# Glycine max GLYMA_10G176400 SHSP domain-containing protein

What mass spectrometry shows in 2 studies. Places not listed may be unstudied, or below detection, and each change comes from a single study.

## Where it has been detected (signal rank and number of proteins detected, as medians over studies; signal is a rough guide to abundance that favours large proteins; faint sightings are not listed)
* radicle — rank 1800 of 3100 (1 study)

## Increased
* flooding (2 days) vs non-flooded, in wild type [roots including hypocotyl of 4-day-old soybean seedlings, cultivar Enrei]: 3.3x (n=3)
* flooding (2 days) vs non-flooded, in mutant line [roots including hypocotyl of 4-day-old soybean seedlings, flooding-tolerant mutant line]: 4.2x (n=3)